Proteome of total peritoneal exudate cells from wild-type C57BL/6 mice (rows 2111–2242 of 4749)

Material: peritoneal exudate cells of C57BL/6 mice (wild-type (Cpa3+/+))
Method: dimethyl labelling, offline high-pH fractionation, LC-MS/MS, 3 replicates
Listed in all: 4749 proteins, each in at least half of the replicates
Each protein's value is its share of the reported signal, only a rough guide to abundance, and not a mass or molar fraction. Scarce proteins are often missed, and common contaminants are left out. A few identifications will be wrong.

{"rank": 2111, "symbol": "Ppp4r3a", "accession": "Q6P2K6", "description": "Serine/threonine-protein phosphatase 4 regulatory subunit 3A", "share (ppm)": 29, "found in": "3/3"}
{"rank": 2112, "symbol": "Bola2", "accession": "Q8BGS2", "description": "BolA-like protein 2", "share (ppm)": 29, "found in": "3/3"}
{"rank": 2113, "symbol": "Pla2g7", "accession": "Q60963", "description": "Platelet-activating factor acetylhydrolase", "share (ppm)": 29, "found in": "3/3"}
{"rank": 2114, "symbol": "Nelfa", "accession": "Q8BG30", "description": "Negative elongation factor A", "share (ppm)": 29, "found in": "3/3"}
{"rank": 2115, "symbol": "Zc3h4", "accession": "Q6ZPZ3", "description": "Zinc finger CCCH domain-containing protein 4", "share (ppm)": 29, "found in": "3/3"}
{"rank": 2116, "symbol": "Myh3", "accession": "P13541", "description": "Myosin-3", "share (ppm)": 29, "found in": "2/3"}
{"rank": 2117, "symbol": "Wdr18", "accession": "Q4VBE8", "description": "WD repeat-containing protein 18", "share (ppm)": 29, "found in": "3/3"}
{"rank": 2118, "symbol": "Sf3b4", "accession": "Q8QZY9", "description": "Splicing factor 3B subunit 4", "share (ppm)": 29, "found in": "3/3"}
{"rank": 2119, "symbol": "Atg3", "accession": "Q9CPX6", "description": "Ubiquitin-like-conjugating enzyme ATG3", "share (ppm)": 29, "found in": "3/3"}
{"rank": 2120, "symbol": "Slc28a2", "accession": "O88627", "description": "Sodium/nucleoside cotransporter 2", "share (ppm)": 29, "found in": "3/3"}
{"rank": 2121, "symbol": "Itpr2", "accession": "Q9Z329", "description": "Inositol 1,4,5-trisphosphate-gated calcium channel ITPR2", "share (ppm)": 29, "found in": "3/3"}
{"rank": 2122, "symbol": "Jpt1", "accession": "P97825", "description": "Jupiter microtubule associated homolog 1", "share (ppm)": 29, "found in": "3/3"}
{"rank": 2123, "symbol": "Agk", "accession": "Q9ESW4", "description": "Acylglycerol kinase, mitochondrial", "share (ppm)": 29, "found in": "3/3"}
{"rank": 2124, "symbol": "Agps", "accession": "Q8C0I1", "description": "Alkyldihydroxyacetonephosphate synthase, peroxisomal", "share (ppm)": 29, "found in": "3/3"}
{"rank": 2125, "symbol": "Zc3h13", "accession": "E9Q784", "description": "Zinc finger CCCH domain-containing protein 13", "share (ppm)": 29, "found in": "2/3"}
{"rank": 2126, "symbol": "Pgrmc1", "accession": "O55022", "description": "Membrane-associated progesterone receptor component 1", "share (ppm)": 29, "found in": "3/3"}
{"rank": 2127, "symbol": "Srbd1", "accession": "Q497V5", "description": "S1 RNA-binding domain-containing protein 1", "share (ppm)": 29, "found in": "3/3"}
{"rank": 2128, "symbol": "Exosc8", "accession": "Q9D753", "description": "Exosome complex component RRP43", "share (ppm)": 29, "found in": "3/3"}
{"rank": 2129, "symbol": "Gatd1", "accession": "Q8BFQ8", "description": "Glutamine amidotransferase-like class 1 domain-containing protein 1", "share (ppm)": 29, "found in": "3/3"}
{"rank": 2130, "symbol": "Nfu1", "accession": "Q9QZ23", "description": "NFU1 iron-sulfur cluster scaffold homolog, mitochondrial", "share (ppm)": 29, "found in": "3/3"}
{"rank": 2131, "symbol": "D8Ertd738e", "accession": "Q8R1F0", "description": "Leydig cell tumor 10 kDa protein homolog", "share (ppm)": 29, "found in": "3/3"}
{"rank": 2132, "symbol": "Pfdn4", "accession": "E9Q6U4", "description": "Prefoldin subunit 4", "share (ppm)": 29, "found in": "3/3"}
{"rank": 2133, "symbol": "Lztfl1", "accession": "Q9JHQ5", "description": "Leucine zipper transcription factor-like protein 1", "share (ppm)": 29, "found in": "3/3"}
{"rank": 2134, "symbol": "Cnbp", "accession": "P53996", "description": "CCHC-type zinc finger nucleic acid binding protein", "share (ppm)": 29, "found in": "3/3"}
{"rank": 2135, "symbol": "Pabpc4", "accession": "Q91YZ8", "description": "Polyadenylate-binding protein", "share (ppm)": 29, "found in": "3/3"}
{"rank": 2136, "symbol": "Idh3g", "accession": "P70404", "description": "Isocitrate dehydrogenase [NAD] subunit gamma 1, mitochondrial", "share (ppm)": 29, "found in": "3/3"}
{"rank": 2137, "symbol": "Dennd10", "accession": "Q9D8N2", "description": "DENN domain-containing protein 10", "share (ppm)": 29, "found in": "3/3"}
{"rank": 2138, "symbol": "Ubl5", "accession": "Q9EPV8", "description": "Ubiquitin-like protein 5", "share (ppm)": 28, "found in": "3/3"}
{"rank": 2139, "symbol": "Sgpp1", "accession": "Q9JI99", "description": "Sphingosine-1-phosphate phosphatase 1", "share (ppm)": 28, "found in": "3/3"}
{"rank": 2140, "symbol": "Hspa12a", "accession": "Q8K0U4", "description": "Heat shock 70 kDa protein 12A", "share (ppm)": 28, "found in": "3/3"}
{"rank": 2141, "symbol": "Ap1s2", "accession": "Q9DB50", "description": "AP-1 complex subunit sigma-2", "share (ppm)": 28, "found in": "3/3"}
{"rank": 2142, "symbol": "Stag2", "accession": "O35638", "description": "Cohesin subunit SA-2", "share (ppm)": 28, "found in": "3/3"}
{"rank": 2143, "symbol": "Nme3", "accession": "Q9WV85", "description": "Nucleoside diphosphate kinase 3", "share (ppm)": 28, "found in": "3/3"}
{"rank": 2144, "symbol": "Dr1", "accession": "Q91WV0", "description": "Protein Dr1", "share (ppm)": 28, "found in": "3/3"}
{"rank": 2145, "symbol": "Gstk1", "accession": "Q9DCM2", "description": "Glutathione S-transferase kappa 1", "share (ppm)": 28, "found in": "3/3"}
{"rank": 2146, "symbol": "Rexo2", "accession": "Q9D8S4", "description": "Oligoribonuclease, mitochondrial", "share (ppm)": 28, "found in": "3/3"}
{"rank": 2147, "symbol": "Mecr", "accession": "Q9DCS3", "description": "Enoyl-[acyl-carrier-protein] reductase, mitochondrial", "share (ppm)": 28, "found in": "3/3"}
{"rank": 2148, "symbol": "Ndufs7", "accession": "Q9DC70", "description": "NADH dehydrogenase [ubiquinone] iron-sulfur protein 7, mitochondrial", "share (ppm)": 28, "found in": "3/3"}
{"rank": 2149, "symbol": "Mrpl41", "accession": "Q9CQN7", "description": "Large ribosomal subunit protein mL41", "share (ppm)": 28, "found in": "3/3"}
{"rank": 2150, "symbol": "Adap1", "accession": "E9PY16", "description": "ArfGAP with dual PH domains 1", "share (ppm)": 28, "found in": "3/3"}
{"rank": 2151, "symbol": "Naxe", "accession": "Q8K4Z3", "description": "NAD(P)H-hydrate epimerase", "share (ppm)": 28, "found in": "3/3"}
{"rank": 2152, "symbol": "Clcc1", "accession": "Q99LI2", "description": "Chloride channel CLIC-like protein 1", "share (ppm)": 28, "found in": "3/3"}
{"rank": 2153, "symbol": "Atp13a1", "accession": "Q9EPE9", "description": "Endoplasmic reticulum transmembrane helix translocase", "share (ppm)": 28, "found in": "3/3"}
{"rank": 2154, "symbol": "Pdhx", "accession": "Q8BKZ9", "description": "Pyruvate dehydrogenase protein X component, mitochondrial", "share (ppm)": 28, "found in": "3/3"}
{"rank": 2155, "symbol": "Lyar", "accession": "Q08288", "description": "Cell growth-regulating nucleolar protein", "share (ppm)": 28, "found in": "3/3"}
{"rank": 2156, "symbol": "Baz2b", "accession": "A2AUY4", "description": "Bromodomain adjacent to zinc finger domain protein 2B", "share (ppm)": 28, "found in": "3/3"}
{"rank": 2157, "symbol": "Prrc1", "accession": "Q3UPH1", "description": "Protein PRRC1", "share (ppm)": 28, "found in": "3/3"}
{"rank": 2158, "symbol": "Trpc4ap", "accession": "Q9JLV2", "description": "Short transient receptor potential channel 4-associated protein", "share (ppm)": 28, "found in": "3/3"}
{"rank": 2159, "symbol": "Rnf114", "accession": "Q9ET26", "description": "E3 ubiquitin-protein ligase RNF114", "share (ppm)": 28, "found in": "3/3"}
{"rank": 2160, "symbol": "Creld2", "accession": "Q9CYA0", "description": "Protein disulfide isomerase Creld2", "share (ppm)": 28, "found in": "3/3"}
{"rank": 2161, "symbol": "Vps33a", "accession": "Q9D2N9", "description": "Vacuolar protein sorting-associated protein 33A", "share (ppm)": 28, "found in": "3/3"}
{"rank": 2162, "symbol": "Tgm2", "accession": "P21981", "description": "Protein-glutamine gamma-glutamyltransferase 2", "share (ppm)": 28, "found in": "3/3"}
{"rank": 2163, "symbol": "Cux1", "accession": "P53564", "description": "Homeobox protein cut-like 1", "share (ppm)": 28, "found in": "3/3"}
{"rank": 2164, "symbol": "Stab1", "accession": "Q8R4Y4", "description": "Stabilin-1", "share (ppm)": 28, "found in": "3/3"}
{"rank": 2165, "symbol": "Rnf20", "accession": "Q5DTM8", "description": "E3 ubiquitin-protein ligase BRE1A", "share (ppm)": 28, "found in": "3/3"}
{"rank": 2166, "symbol": "Kynu", "accession": "Q9CXF0", "description": "Kynureninase", "share (ppm)": 28, "found in": "3/3"}
{"rank": 2167, "symbol": "Rbm10", "accession": "Q99KG3", "description": "RNA-binding protein 10", "share (ppm)": 28, "found in": "3/3"}
{"rank": 2168, "symbol": "Ik", "accession": "Q9Z1M8", "description": "Protein Red", "share (ppm)": 28, "found in": "3/3"}
{"rank": 2169, "symbol": "Clybl", "accession": "Q8R4N0", "description": "Citramalyl-CoA lyase, mitochondrial", "share (ppm)": 28, "found in": "3/3"}
{"rank": 2170, "symbol": "Ifi203", "accession": "E9QAN9", "description": "Interferon activated gene 203", "share (ppm)": 28, "found in": "3/3"}
{"rank": 2171, "symbol": "Gga1", "accession": "Q8R0H9", "description": "ADP-ribosylation factor-binding protein GGA1", "share (ppm)": 28, "found in": "3/3"}
{"rank": 2172, "symbol": "Fdps", "accession": "Q920E5", "description": "Farnesyl pyrophosphate synthase", "share (ppm)": 28, "found in": "3/3"}
{"rank": 2173, "symbol": "Wipf1", "accession": "Q8K1I7", "description": "WAS/WASL-interacting protein family member 1", "share (ppm)": 27, "found in": "3/3"}
{"rank": 2174, "symbol": "Samsn1", "accession": "P57725", "description": "SAM domain-containing protein SAMSN-1", "share (ppm)": 27, "found in": "3/3"}
{"rank": 2175, "symbol": "Ankrd13a", "accession": "Q80UP5", "description": "Ankyrin repeat domain-containing protein 13A", "share (ppm)": 27, "found in": "3/3"}
{"rank": 2176, "symbol": "Ppp5c", "accession": "Q60676", "description": "Serine/threonine-protein phosphatase 5", "share (ppm)": 27, "found in": "3/3"}
{"rank": 2177, "symbol": "Ptgr1", "accession": "Q91YR9", "description": "Prostaglandin reductase 1", "share (ppm)": 27, "found in": "3/3"}
{"rank": 2178, "symbol": "Pbdc1", "accession": "Q9D0B6", "description": "Protein PBDC1", "share (ppm)": 27, "found in": "3/3"}
{"rank": 2179, "symbol": "Nop10", "accession": "Q9CQS2", "description": "H/ACA ribonucleoprotein complex subunit 3", "share (ppm)": 27, "found in": "3/3"}
{"rank": 2180, "symbol": "Nipsnap3b", "accession": "Q9CQE1", "description": "Protein NipSnap homolog 3B", "share (ppm)": 27, "found in": "3/3"}
{"rank": 2181, "symbol": "Bcas2", "accession": "Q9D287", "description": "Pre-mRNA-splicing factor SPF27", "share (ppm)": 27, "found in": "3/3"}
{"rank": 2182, "symbol": "Glrx", "accession": "Q9QUH0", "description": "Glutaredoxin-1", "share (ppm)": 27, "found in": "3/3"}
{"rank": 2183, "symbol": "Ubxn1", "accession": "Q922Y1", "description": "UBX domain-containing protein 1", "share (ppm)": 27, "found in": "3/3"}
{"rank": 2184, "symbol": "Mesd", "accession": "Q9ERE7", "description": "LRP chaperone MESD", "share (ppm)": 27, "found in": "3/3"}
{"rank": 2185, "symbol": "Eci2", "accession": "Q9WUR2", "description": "Enoyl-CoA delta isomerase 2", "share (ppm)": 27, "found in": "3/3"}
{"rank": 2186, "symbol": "Ube2z", "accession": "Q3UE37", "description": "Ubiquitin-conjugating enzyme E2 Z", "share (ppm)": 27, "found in": "3/3"}
{"rank": 2187, "symbol": "Cd82", "accession": "P40237", "description": "CD82 antigen", "share (ppm)": 27, "found in": "3/3"}
{"rank": 2188, "symbol": "Spcs1", "accession": "Q9D958", "description": "Signal peptidase complex subunit 1", "share (ppm)": 27, "found in": "3/3"}
{"rank": 2189, "symbol": "Dnm1", "accession": "P39053", "description": "Dynamin-1", "share (ppm)": 27, "found in": "3/3"}
{"rank": 2190, "symbol": "Dpm3", "accession": "Q9D1Q4", "description": "Dolichol-phosphate mannosyltransferase subunit 3", "share (ppm)": 27, "found in": "3/3"}
{"rank": 2191, "symbol": "Map4k1", "accession": "P70218", "description": "Mitogen-activated protein kinase kinase kinase kinase 1", "share (ppm)": 27, "found in": "3/3"}
{"rank": 2192, "symbol": "Usp47", "accession": "Q8BY87", "description": "Ubiquitin carboxyl-terminal hydrolase 47", "share (ppm)": 27, "found in": "3/3"}
{"rank": 2193, "symbol": "Cirbp", "accession": "P60824", "description": "Cold-inducible RNA-binding protein", "share (ppm)": 27, "found in": "3/3"}
{"rank": 2194, "symbol": "Pfdn5", "accession": "Q9WU28", "description": "Prefoldin subunit 5", "share (ppm)": 27, "found in": "3/3"}
{"rank": 2195, "symbol": "Nup62", "accession": "Q63850", "description": "Nuclear pore glycoprotein p62", "share (ppm)": 27, "found in": "3/3"}
{"rank": 2196, "symbol": "Pirb", "accession": "P97484", "description": "Paired immunoglobulin-like receptor B", "share (ppm)": 27, "found in": "3/3"}
{"rank": 2197, "symbol": "Fli1", "accession": "P26323", "description": "Friend leukemia integration 1 transcription factor", "share (ppm)": 27, "found in": "3/3"}
{"rank": 2198, "symbol": "Ndufb4", "accession": "Q9CQC7", "description": "NADH dehydrogenase [ubiquinone] 1 beta subcomplex subunit 4", "share (ppm)": 27, "found in": "3/3"}
{"rank": 2199, "symbol": "Tm9sf4", "accession": "Q8BH24", "description": "Transmembrane 9 superfamily member 4", "share (ppm)": 27, "found in": "3/3"}
{"rank": 2200, "symbol": "Stx8", "accession": "O88983", "description": "Syntaxin-8", "share (ppm)": 27, "found in": "3/3"}
{"rank": 2201, "symbol": "Zc3h14", "accession": "Q8BJ05", "description": "Zinc finger CCCH domain-containing protein 14", "share (ppm)": 27, "found in": "3/3"}
{"rank": 2202, "symbol": "Supt6h", "accession": "Q62383", "description": "Transcription elongation factor SPT6", "share (ppm)": 27, "found in": "3/3"}
{"rank": 2203, "symbol": "Tpp1", "accession": "O89023", "description": "Tripeptidyl-peptidase 1", "share (ppm)": 27, "found in": "3/3"}
{"rank": 2204, "symbol": "Ero1a", "accession": "Q8R180", "description": "ERO1-like protein alpha", "share (ppm)": 27, "found in": "3/3"}
{"rank": 2205, "symbol": "Stx5", "accession": "Q8K1E0", "description": "Syntaxin-5", "share (ppm)": 27, "found in": "3/3"}
{"rank": 2206, "symbol": "Tnnc2", "accession": "P20801", "description": "Troponin C, skeletal muscle", "share (ppm)": 26, "found in": "3/3"}
{"rank": 2207, "symbol": "Rbm26", "accession": "Q6NZN0", "description": "RNA-binding protein 26", "share (ppm)": 26, "found in": "3/3"}
{"rank": 2208, "symbol": "Rgs14", "accession": "P97492", "description": "Regulator of G-protein signaling 14", "share (ppm)": 26, "found in": "3/3"}
{"rank": 2209, "symbol": "Map1s", "accession": "Q8C052", "description": "Microtubule-associated protein 1S", "share (ppm)": 26, "found in": "3/3"}
{"rank": 2210, "symbol": "Phpt1", "accession": "Q9DAK9", "description": "14 kDa phosphohistidine phosphatase", "share (ppm)": 26, "found in": "3/3"}
{"rank": 2211, "symbol": "Rbm22", "accession": "Q8BHS3", "description": "Pre-mRNA-splicing factor RBM22", "share (ppm)": 26, "found in": "3/3"}
{"rank": 2212, "symbol": "Exoc8", "accession": "Q6PGF7", "description": "Exocyst complex component 8", "share (ppm)": 26, "found in": "3/3"}
{"rank": 2213, "symbol": "Stxbp3", "accession": "Q60770", "description": "Syntaxin-binding protein 3", "share (ppm)": 26, "found in": "3/3"}
{"rank": 2214, "symbol": "Gnl3", "accession": "Q8CI11", "description": "Guanine nucleotide-binding protein-like 3", "share (ppm)": 26, "found in": "3/3"}
{"rank": 2215, "symbol": "Nfs1", "accession": "Q9Z1J3", "description": "Cysteine desulfurase", "share (ppm)": 26, "found in": "3/3"}
{"rank": 2216, "symbol": "Znf706", "accession": "Q9D115", "description": "Zinc finger protein 706", "share (ppm)": 26, "found in": "3/3"}
{"rank": 2217, "symbol": "Adpgk", "accession": "Q8VDL4", "description": "ADP-dependent glucokinase", "share (ppm)": 26, "found in": "2/3"}
{"rank": 2218, "symbol": "Pdxdc1", "accession": "Q99K01", "description": "Pyridoxal-dependent decarboxylase domain-containing protein 1", "share (ppm)": 26, "found in": "3/3"}
{"rank": 2219, "symbol": "Mcm2", "accession": "P97310", "description": "DNA replication licensing factor MCM2", "share (ppm)": 26, "found in": "3/3"}
{"rank": 2220, "symbol": "Pgp", "accession": "Q8CHP8", "description": "Glycerol-3-phosphate phosphatase", "share (ppm)": 26, "found in": "3/3"}
{"rank": 2221, "symbol": "Nherf2", "accession": "Q9JHL1", "description": "Na(+)/H(+) exchange regulatory cofactor NHE-RF2", "share (ppm)": 26, "found in": "3/3"}
{"rank": 2222, "symbol": "Ccdc9", "accession": "Q8VC31", "description": "Coiled-coil domain-containing protein 9", "share (ppm)": 26, "found in": "3/3"}
{"rank": 2223, "symbol": "Usp8", "accession": "Q80U87", "description": "Ubiquitin carboxyl-terminal hydrolase 8", "share (ppm)": 26, "found in": "3/3"}
{"rank": 2224, "symbol": "Ppp4r2", "accession": "Q0VGB7", "description": "Serine/threonine-protein phosphatase 4 regulatory subunit 2", "share (ppm)": 26, "found in": "3/3"}
{"rank": 2225, "symbol": "Ndufb8", "accession": "Q9D6J5", "description": "NADH dehydrogenase [ubiquinone] 1 beta subcomplex subunit 8, mitochondrial", "share (ppm)": 26, "found in": "3/3"}
{"rank": 2226, "symbol": "Rbm27", "accession": "Q5SFM8", "description": "RNA-binding protein 27", "share (ppm)": 26, "found in": "3/3"}
{"rank": 2227, "symbol": "Tp53bp1", "accession": "P70399", "description": "TP53-binding protein 1", "share (ppm)": 26, "found in": "3/3"}
{"rank": 2228, "symbol": "Nup54", "accession": "Q8BTS4", "description": "Nuclear pore complex protein Nup54", "share (ppm)": 26, "found in": "3/3"}
{"rank": 2229, "symbol": "Nhlrc2", "accession": "Q8BZW8", "description": "NHL repeat-containing protein 2", "share (ppm)": 26, "found in": "3/3"}
{"rank": 2230, "symbol": "Sec16a", "accession": "E9QAT4", "description": "Protein transport protein Sec16A", "share (ppm)": 26, "found in": "3/3"}
{"rank": 2231, "symbol": "Kmt2a", "accession": "P55200", "description": "Histone-lysine N-methyltransferase 2A", "share (ppm)": 26, "found in": "3/3"}
{"rank": 2232, "symbol": "Dok1", "accession": "P97465", "description": "Docking protein 1", "share (ppm)": 26, "found in": "3/3"}
{"rank": 2233, "symbol": "Naa16", "accession": "Q9DBB4", "description": "N-alpha-acetyltransferase 16, NatA auxiliary subunit", "share (ppm)": 26, "found in": "3/3"}
{"rank": 2234, "symbol": "Slmap", "accession": "Q3URD3", "description": "Sarcolemmal membrane-associated protein", "share (ppm)": 26, "found in": "3/3"}
{"rank": 2235, "symbol": "Abhd14b", "accession": "Q8VCR7", "description": "Putative protein-lysine deacylase ABHD14B", "share (ppm)": 26, "found in": "3/3"}
{"rank": 2236, "symbol": "Cybc1", "accession": "Q3TYS2", "description": "Cytochrome b-245 chaperone 1", "share (ppm)": 26, "found in": "3/3"}
{"rank": 2237, "symbol": "Mycbp", "accession": "Q9EQS3", "description": "c-Myc-binding protein", "share (ppm)": 26, "found in": "3/3"}
{"rank": 2238, "symbol": "Rbpj", "accession": "P31266", "description": "Recombining binding protein suppressor of hairless", "share (ppm)": 26, "found in": "3/3"}
{"rank": 2239, "symbol": "Exoc5", "accession": "Q3TPX4", "description": "Exocyst complex component 5", "share (ppm)": 26, "found in": "3/3"}
{"rank": 2240, "symbol": "Cenpv", "accession": "Q9CXS4", "description": "Centromere protein V", "share (ppm)": 26, "found in": "3/3"}
{"rank": 2241, "symbol": "Lzic", "accession": "Q8K3C3", "description": "Protein LZIC", "share (ppm)": 26, "found in": "3/3"}
{"rank": 2242, "symbol": "Hdgfl2", "accession": "Q3UMU9", "description": "Hepatoma-derived growth factor-related protein 2", "share (ppm)": 26, "found in": "3/3"}